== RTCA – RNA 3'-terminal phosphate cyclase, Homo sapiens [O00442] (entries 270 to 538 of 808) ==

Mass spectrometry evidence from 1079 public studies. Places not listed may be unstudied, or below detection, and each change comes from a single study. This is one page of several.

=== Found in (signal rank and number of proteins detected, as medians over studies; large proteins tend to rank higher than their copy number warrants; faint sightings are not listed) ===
myotubes — #1400 of 2500 (3 studies, 1200 to 2800)
MEL202 R625G-DEG cells — #2400 of 7900 (1 study)
RD cells — #2400 of 7700 (2 studies, 1800 to 2900)
meibomian gland carcinoma cells — #1700 of 3800 (1 study)
SNU-387 cells — #2200 of 6300 (2 studies, 1700 to 2600)
skin-derived mast cells — #1700 of 4100 (1 study)
telencephalic organoids — #2100 of 5900 (1 study)
epidermis of skin equivalent — #1600 of 3700 (1 study)
hippocampal graft (Homo sapiens with Mus musculus) — #2400 of 7600 (1 study)
SW480 and SW620 cells — #1700 of 3700 (1 study)
NB1 cells — #2500 of 8300 (2 studies, 1600 to 3400)
MEG-01 cells — #2300 of 7300 (2 studies, 2000 to 2600)
N/TERT keratinocytes — #1900 of 4700 (1 study)
type 2 skeletal muscle fibers — #1200 of 1900 (1 study)
HCCLM3 cells — #2100 of 5800 (1 study)
skin fibroblasts — #1800 of 4400 (7 studies, 1100 to 3200)
MM.1S cells — #2100 of 5600 (8 studies, middle half 1800 to 2500)
urothelial cells — #2400 of 7500 (1 study)
renal proximal tubular epithelial cells — #2400 of 7500 (1 study)
HPAF-II cells — #1900 of 4900 (1 study)
skeletal muscle fibers — #1300 of 2200 (1 study)
DKFZ-BT66 cells — #2100 of 5700 (1 study)
HEK293 cells — #2100 of 6000 (45 studies, middle half 1600 to 2600)
PC-3 cells — #2100 of 5800 (10 studies, middle half 1700 to 2400)
EGI-1 cells — #2100 of 5800 (1 study)
22Rv1 cells — #2200 of 6000 (5 studies, 2000 to 3400)
OPM-2 cells — #2500 of 8100 (1 study)
substantia nigra — #2000 of 5000 (2 studies, 1400 to 2500)
medulla oblongata — #1500 of 2900 (1 study)
iPSC-derived cardiac cells — #2300 of 6800 (1 study)
induced regulatory T cells — #1700 of 3500 (1 study)
H1792 cells — #1500 of 2900 (1 study)
CD8+ T cells — #1500 of 2800 (2 studies, 1300 to 1600)
lung adenocarcinoma cells — #2400 of 7100 (2 studies, 1900 to 2900)
UM-UC-3 cells — #1800 of 4100 (2 studies, 1100 to 2600)
LN-229 cells — #1500 of 2900 (1 study)
LS174T cells — #2200 of 6000 (1 study)
Ishikawa cells — #2100 of 5400 (2 studies, 1900 to 2200)
KMS-34 cells — #1900 of 4700 (1 study)
MCF10A cells — #2300 of 6300 (7 studies, 1700 to 4100)
1BR3-hTERT cells — #2400 of 7400 (1 study)
T-REx-293 cells — #2400 of 7100 (2 studies, 2300 to 2500)
HCT116 cells — #2200 of 6000 (25 studies, middle half 2100 to 2700)
DU145 cells — #2200 of 6200 (2 studies, 2200 to 2300)
TT cells — #2600 of 8100 (1 study)
activated CD4+ T cells — #1700 of 3400 (1 study)
A375R cells — #2100 of 5600 (1 study)
macrophages — #1800 of 3900 (1 study)
SW620 cells — #2400 of 6800 (3 studies, 2100 to 2900)
pancreatic islets — #2200 of 5800 (2 studies, 2100 to 2300)
sensorimotor cortex — #1600 of 3200 (1 study)
BT-549 cells — #2200 of 5900 (4 studies, 1400 to 3300)
monocyte-derived macrophages — #2000 of 5000 (8 studies, middle half 1500 to 2300)
DLD-1 cells — #2200 of 5600 (6 studies, 1700 to 2500)
mature monocyte-derived dendritic cells — #1800 of 3800 (1 study)
valve interstitial cells — #2500 of 7600 (1 study)
foreskin fibroblasts — #1600 of 3000 (3 studies, 1200 to 2100)
urothelial cells (Homo sapiens with BK polyomavirus) — #2500 of 7500 (1 study)
retinal pigment epithelium — #2400 of 7100 (1 study)
U251 cells — #2400 of 6600 (2 studies, 1900 to 2800)
pancreatic stellate cells — #1900 of 4200 (1 study)
breast tumor — #1900 of 4100 (7 studies, 1400 to 2800)
carotid atherosclerotic plaque — #1900 of 4400 (1 study)
iPSC-derived myoblasts — #2200 of 5700 (1 study)
induced pluripotent stem cells — #2600 of 7700 (14 studies, middle half 2000 to 3500)
brain organoids (Homo sapiens with Oropouche virus) — #2100 of 5200 (1 study)
PeTa cells — #1800 of 3700 (1 study)
bone marrow mesenchymal progenitor cells — #1700 of 3500 (1 study)
PNT1A cells — #2100 of 5300 (1 study)
HepaRG cells — #1400 of 2300 (2 studies, 1300 to 1500)
KM12C cells — #2400 of 6800 (1 study)
coronary artery smooth muscle cells — #1800 of 3800 (1 study)
stem cell-derived cardiomyocyte aggregates — #1900 of 4000 (1 study)
SU.86.86 cells — #2600 of 7900 (1 study)
kidney cortex — #2000 of 4600 (2 studies, 1400 to 2600)
HCC1937 cells — #1900 of 4100 (1 study)
H441 cells — #2600 of 7700 (2 studies, 2500 to 2700)
SET-2 cells — #2300 of 5900 (1 study)
lung microvascular endothelial cells — #2000 of 4600 (1 study)
SK-N-BE(2) cells — #2400 of 6600 (2 studies, 1600 to 3200)
astrocytes — #2000 of 4800 (2 studies, 1600 to 2500)
BE(2)-C cells — #2200 of 5400 (2 studies, 2100 to 2200)
RS4;11 cells — #2300 of 5800 (1 study)
2102Ep cells — #1700 of 3200 (1 study)
SH-SY5Y cells — #2600 of 7500 (12 studies, middle half 2300 to 3400)
MV4-11 cells — #2400 of 6300 (6 studies, 1400 to 2800)
HepAD38 cells — #2000 of 4400 (1 study)
AMO-1 cells — #2200 of 5300 (1 study)
SGBS preadipocytes — #1500 of 2600 (1 study)
cartilage chondrocytes — #1700 of 3100 (1 study)
blood neutrophils — #1900 of 4000 (6 studies, 1200 to 2100)
HepG2 cells — #2400 of 6400 (18 studies, middle half 2100 to 2700)
NALM-6 cells — #2700 of 8100 (1 study)
peripheral blood AML blasts — #2300 of 5500 (1 study)
iPSC-derived retinal pigment epithelium — #2600 of 7600 (1 study)
CHLA-266 cells — #1600 of 2700 (1 study)
OE19 cells — #1700 of 3200 (1 study)
peripheral blood leukemia cells — #2300 of 5600 (3 studies, 2200 to 2400)
HT-29 cells — #2600 of 7500 (5 studies, 2000 to 2800)
monocyte-derived mature dendritic cells (Homo sapiens with Human alphaherpesvirus 1) — #1900 of 3900 (1 study)
Mono-Mac-6 cells — #2400 of 6000 (1 study)
paraganglioma — #1800 of 3500 (1 study)
U2OS cells — #2200 of 5400 (15 studies, middle half 2000 to 3200)
neural progenitor cells — #2600 of 7300 (3 studies, 2100 to 3000)
RC-K8 cells — #2700 of 7800 (1 study)
patient-derived glioblastoma cells — #2000 of 4100 (1 study)
monocyte-derived mature dendritic cells (Homo sapiens with Human alphaherpesvirus 2) — #1900 of 3900 (1 study)
MIA PaCa-2 cells — #2400 of 6100 (8 studies, middle half 2100 to 2700)
glioma stem cells — #2800 of 8500 (2 studies, 2000 to 3700)
hepatocytes — #2000 of 4100 (5 studies, 1700 to 3400)
MDA-MB-231 cells — #2200 of 5000 (28 studies, middle half 1800 to 2400)
middle temporal gyrus — #1800 of 3200 (1 study)
stem cell-derived cerebral organoids — #2300 of 5600 (1 study)
thrombus — #1500 of 2300 (1 study)
HPNE cells — #2200 of 4900 (1 study)
HaCaT cells — #2600 of 7100 (4 studies, 1600 to 3000)
frontal cortex — #1900 of 3700 (3 studies, 1400 to 2800)
cytotrophoblast progenitor cells — #1700 of 2900 (1 study)
BJ fibroblasts — #1600 of 2500 (1 study)
KYSE-270 cells — #2800 of 8300 (1 study)
circulating osteoprogenitor cells — #1700 of 2900 (1 study)
fibroblasts (Homo sapiens with Murine respirovirus) — #2700 of 7300 (1 study)
adipose tissue mast cells — #1700 of 3000 (1 study)
keratinocytes — #2000 of 4000 (5 studies, 1600 to 2400)
metastatic pancreatic ductal adenocarcinoma tumor — #2600 of 7000 (1 study)
monocyte-derived mature dendritic cells — #2000 of 3900 (1 study)
SK-HEP-1 cells — #1900 of 3600 (1 study)
iPSC-derived cardiomyocytes — #2500 of 6100 (6 studies, 1200 to 3100)
UMRC-2 cells — #1600 of 2400 (1 study)
SW480 cells — #2700 of 7400 (6 studies, 2100 to 3500)
Capan-2 cells — #2200 of 4900 (1 study)
OVCAR-3 cells — #3000 of 8700 (2 studies, 1900 to 4000)
Expi293F cells — #1900 of 3400 (1 study)
skin mast cells — #1700 of 2900 (1 study)
colorectal tumor — #2300 of 5100 (4 studies, 1700 to 2800)
prostate cancer organoids — #2700 of 7100 (1 study)
BxPC-3 cells — #1900 of 3400 (2 studies)
dental pulp stem cells — #2100 of 4400 (1 study)
neuroblastoma cells — #2000 of 3800 (1 study)
hippocampus — #2100 of 4200 (3 studies, 1900 to 2700)
brain microvascular endothelial cells — #2300 of 5100 (4 studies, 2000 to 2700)
BT-474 cells — #2500 of 5800 (4 studies, 2000 to 2800)
HAP1 cells — #2700 of 7100 (10 studies, middle half 2600 to 3000)
iPSC-derived cortical neurons — #2400 of 5500 (2 studies, 2300 to 2500)
head and neck squamous cell carcinoma tumor — #3100 of 9200 (1 study)
prostate cancer cells — #3000 of 8400 (2 studies, 2400 to 3500)
MM6 cells — #2500 of 5900 (1 study)
SUM159PT cells — #2400 of 5600 (5 studies, 1900 to 3200)
rectal cancer — #2000 of 4000 (1 study)
iPSC-derived cardiomyocyte differentiation culture — #2100 of 4400 (1 study)
Panc-1 cells — #2600 of 6600 (5 studies, 1800 to 3000)
A673 cells — #2500 of 5900 (2 studies, 1900 to 3100)
nasal epithelium ALI culture — #2100 of 4300 (1 study)
MelJuSo cells — #2300 of 5000 (2 studies, 2100 to 2500)
SK-BR-3 cells — #2200 of 4400 (2 studies, 2100 to 2200)
KARPAS-45 cells — #1900 of 3400 (1 study)
ARPE-19 cells — #2700 of 6600 (2 studies, 2300 to 3000)
Kasumi-1 cells — #2200 of 4500 (3 studies, 1900 to 2600)
cardiac microtissue — #1900 of 3300 (1 study)
colon cancer cells — #2600 of 6100 (1 study)
OCI-AML5 cells — #2500 of 5900 (1 study)
KM12SM cells — #2700 of 6700 (1 study)
interventricular septum — #2400 of 5400 (1 study)
OCI-AML2 cells — #2400 of 5200 (2 studies, 1900 to 2800)
BT40 cells — #2200 of 4600 (1 study)
HFF-1 cells — #2400 of 5400 (3 studies, 1400 to 2800)
adipocytes — #2000 of 3700 (2 studies, 980 to 3000)
QH cells — #2000 of 3500 (1 study)
U-937 cells — #2600 of 6100 (4 studies, 1900 to 3000)
D283 Med cells — #3200 of 9600 (1 study)
Tig120 fibroblasts — #1900 of 3500 (1 study)
colon — #2200 of 4400 (5 studies, 1700 to 3100)
PLB-985 cells — #2500 of 5900 (1 study)
Merkel cell carcinoma xenograft tumor (Homo sapiens with Mus musculus) — #3400 of 11000 (1 study)
THP-1 cells (Homo sapiens with Semliki Forest virus) — #2300 of 4900 (1 study)
HK-2 cells (Homo sapiens with Severe acute respiratory syndrome coronavirus 2) — #2200 of 4300 (1 study)
VCaP cells — #2600 of 6300 (2 studies, 2500 to 2800)
premotor cortex — #2000 of 3700 (1 study)
RPMI-8226 cells — #2600 of 6200 (2 studies)
monocytes (Homo sapiens with Zika virus) — #1800 of 2800 (1 study)
granulosa cells — #2500 of 5700 (1 study)
tumor — #2600 of 6200 (1 study)
nasal epithelium ALI culture (Homo sapiens with Severe acute respiratory syndrome coronavirus 2) — #2200 of 4300 (1 study)
primary hepatocytes — #2500 of 5400 (2 studies, 2300 to 2600)
fibroblasts — #2800 of 6800 (5 studies, 1900 to 3900)
Ewing sarcoma cells — #2900 of 7300 (1 study)
leukemic stem/progenitor cells — #3000 of 7800 (1 study)
Calu-3 cells (Homo sapiens with Severe acute respiratory syndrome coronavirus 2) — #2900 of 7400 (4 studies, 2300 to 3700)
293T cells — #2500 of 5400 (2 studies, 1800 to 3200)
MDA-MB-415 cells — #2100 of 4000 (1 study)
SKOV3-IP1 cells — #2700 of 6300 (1 study)
BJ-5ta cells — #2700 of 6400 (1 study)
SD-1 cells — #2600 of 5700 (1 study)
A549 cells (Homo sapiens with Severe acute respiratory syndrome coronavirus 2) — #2600 of 6000 (2 studies, 1700 to 3500)
H9 embryonic stem cells — #2300 of 4600 (1 study)
iPSC-derived podocytes — #2000 of 3400 (1 study)
WI-38 cells — #1700 of 2500 (1 study)
CaOV3 cells — #2400 of 5000 (1 study)
liver — #2300 of 4800 (16 studies, middle half 2000 to 2500)
cerebellum — #2100 of 3700 (4 studies, 1500 to 2300)
low-density neutrophils — #1900 of 3200 (1 study)
MO3.13 cells — #1900 of 3200 (1 study)
EA.hy926 cells — #3000 of 7900 (2 studies, 2700 to 3300)
CHME3 cells — #2100 of 3800 (1 study)
high-grade glioma — #2000 of 3500 (2 studies, 1600 to 2400)
vertebra bone marrow — #2500 of 5400 (1 study)
iPS cells — #2200 of 4300 (3 studies, 2100 to 2500)
OKF6/TERT1 cells — #2200 of 4100 (1 study)
muscle-tendon tissue — #1900 of 3000 (1 study)
intrahepatic cholangiocarcinoma cell lines — #1800 of 2700 (1 study)
KG-1 cells — #2700 of 6000 (1 study)
aortic valve — #2100 of 3800 (1 study)
subcutaneous adipose tissue — #2400 of 4800 (2 studies, 2300 to 2400)
differentiated neural progenitor cells — #2600 of 5900 (1 study)
pelvis — #2500 of 5400 (1 study)
adrenal gland — #2700 of 6300 (3 studies, 2400 to 3200)
colon submucosa/wall — #1900 of 3000 (1 study)
astrocytes (Homo sapiens with Severe acute respiratory syndrome coronavirus 2) — #2600 of 5600 (1 study)
NB4 cells — #2400 of 4900 (2 studies, 2300 to 2500)
ME-1 cells — #2600 of 5800 (1 study)
vertebra — #2600 of 5700 (1 study)
pancreatic cancer cells — #2900 of 7000 (2 studies, 1800 to 4000)
oral squamous cell carcinoma — #2400 of 4600 (1 study)
olfactory bulb — #1900 of 3000 (2 studies, 1700 to 2100)
3D bone model — #2000 of 3300 (1 study)
tear fluid — #2000 of 3100 (3 studies, 1800 to 2000)
podocytes — #1900 of 2900 (1 study)
gastric cancer cell lines — #3000 of 7500 (1 study)
liver sinusoidal endothelial cells — #2900 of 6800 (1 study)
bone marrow stromal stem cells — #2100 of 3700 (1 study)
pluripotent stem cell-derived neurons — #2200 of 4100 (1 study)
A549 cells (Homo sapiens with Human adenovirus C serotype 5) — #2600 of 5600 (1 study)
OCI-AML3 cells — #2300 of 4300 (3 studies, 2200 to 3100)
A549 cells (Homo sapiens with Influenza A virus) — #3000 of 7100 (4 studies, 2500 to 4500)
adipose-derived stem cells — #2000 of 3100 (1 study)
cultured cancer cells — #3300 of 8300 (1 study)
thyroid gland — #2300 of 4100 (2 studies, 2200 to 2400)
H226 cells — #2000 of 3100 (1 study)
intermediate monocytes — #2300 of 4100 (1 study)
trophoblast stem cells — #2600 of 5200 (2 studies, 2500 to 2700)
SiHa cells (Homo sapiens with Human papillomavirus type 16) — #2300 of 3900 (1 study)
hepatic stellate cells — #2900 of 6400 (1 study)
endometrium — #2300 of 4000 (1 study)
HMEC-1 cells — #2100 of 3300 (1 study)
bone marrow plasma cells — #2500 of 4900 (2 studies, 1800 to 3200)
IGROV1 cells — #2600 of 5200 (1 study)
colorectal cancer organoids — #2900 of 6300 (2 studies)
A549-hACE2 cells — #3000 of 6700 (1 study)
Huh7 cells — #3100 of 7500 (8 studies, middle half 2400 to 3700)
A549-hACE2 cells (Homo sapiens with Severe acute respiratory syndrome coronavirus 2) — #3000 of 6700 (1 study)
neutrophils — #2100 of 3200 (3 studies, 1700 to 2400)
skull — #2400 of 4200 (2 studies, 2200 to 2500)
293T cells (Homo sapiens with Severe acute respiratory syndrome coronavirus 2) — #3200 of 7600 (1 study)
cortical organoids — #2500 of 4900 (4 studies, 1300 to 3300)
astrocytes (Homo sapiens with Human immunodeficiency virus 1 with Severe acute respiratory syndrome coronavirus 2) — #2700 of 5600 (1 study)
monocytes — #2100 of 3400 (2 studies, 1700 to 2500)
HMC3 cells — #3300 of 8200 (1 study)
osteoblasts — #3100 of 7100 (1 study)
olfactory neuroepithelial cells — #2000 of 2900 (1 study)
HL-60 cells — #2700 of 5500 (4 studies, 1300 to 3500)
SKM-1 cells — #2800 of 6000 (1 study)
NCI-H1650 cells — #2100 of 3300 (1 study)
GP2d cells — #2900 of 6200 (1 study)
SW1990 cells — #3100 of 7000 (1 study)
thoracic aorta — #3000 of 6800 (1 study)
SCC61 cells — #2100 of 3300 (1 study)
Caco-2 cells — #2500 of 4500 (5 studies, 1500 to 3400)
UPMM2 cells — #2000 of 3000 (1 study)
colorectal adenoma — #2700 of 5200 (2 studies, 2100 to 3200)